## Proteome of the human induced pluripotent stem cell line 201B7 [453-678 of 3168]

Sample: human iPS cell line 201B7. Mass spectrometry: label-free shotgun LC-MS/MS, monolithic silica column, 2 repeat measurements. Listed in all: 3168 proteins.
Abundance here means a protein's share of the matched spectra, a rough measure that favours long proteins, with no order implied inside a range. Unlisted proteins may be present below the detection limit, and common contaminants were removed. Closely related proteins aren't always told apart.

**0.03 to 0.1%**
ABCE1
ABCF1
ACACA
ACIN1
ACTA1
AFDN
AKAP12
AKR1A1
AKR1B1
ALDH2
ALYREF
ANP32A
ANP32E
AP2A1
APEH
API5
APOE
APRT
ARF1
ARPC2
ASNS
ATP5F1D
ATP5PB
ATP5PD
ATP5PO
ATP6V1A
ATXN10
BUB3
CAPN1
CAPRIN1
CAPZA1
CAPZB
CBR1
CBS
CBX1
CBX5
CDC37
CDC5L
CNOT1
COPB2
COPE
CORO1C
CPNE1
CSDE1
CTBP2
CUL4B
CUTA
CYB5R3
DBN1
DDX42
DDX46
DDX6
DIAPH1
DLD
DNMT1
DNMT3A
DPP3
DPPA4
DRG1
DSTN
EIF3D
EIF3I
EIF4B
EIF4G2
EIF4H
EIF5B
ELAVL1
ENO2
ETFA
FAM98B
FANCI
FARSB
FDFT1
FKBP3
FXR1
GFPT1
GLO1
GNL3
GOT1
GTPBP4
HAT1
HDAC2
HNRNPA0
HNRNPAB
HNRNPDL
HNRNPUL1
HSPE1
IDH2
IGF2R
ISYNA1
KARS1
KDM1A
KDM3B
KIF11
KIF5B
KPNA4
LARP1
LRRC40
MACROH2A1
MAP1S
MARCKS
ME2
MYL6
NARS1
NDUFS3
NHERF1
NIPSNAP1
NLRP2
NME1
NME2
NPC2
NT5DC2
NUP107
NUP133
NUP160
OLA1
OPA1
PDCD6IP
PDHA1
PDLIM1
PDS5B
PFKM
PFKP
PNP
POLD1
POR
PPA1
PPIB
PPM1G
PRKCSH
PRMT5
PSMA2
PSMA4
PSMA5
PSMA6
PSMD6
PSMD7
PSME2
PTGES3
PUM3
RAB11B
RAB1A
RAB2A
RAB7A
RAD23B
RAD50
RANBP1
RBM25
RBM39
RBM4
RCN1
RCN2
RDX
RPL10
RPL13A
RPL15
RPL18
RPL23
RPL23A
RPL26
RPL8
RPLP2
RPS10
RPS15
RPS16
RPS18
RPS27A
RPS5
RPS6
RTCB
SAFB
SALL4
SAR1A
SARS1
SEPTIN7
SEPTIN9
SF1
SF3A3
SLC25A3
SMC2
SNRNP70
SNRPA1
SNRPD1
SOD1
SRP14
SRP68
SRP72
SRRT
SRSF3
SSBP1
STAG2
STK26
STMN1
SUGT1
SYMPK
TALDO1
TARDBP
TBL3
TCERG1
THRAP3
TMOD3
TNPO3
TOP1
TPM4
TPP2
TTLL12
TUBB4B
TXNDC5
UBAP2L
UBE2I
UBE2K
UBE2L3
UPF1
UQCRC2
USP10
USP14
VAT1
WDHD1
WDR12
XPOT
XRN2
YBX3
YWHAG
YWHAH
YWHAQ
ZMYM2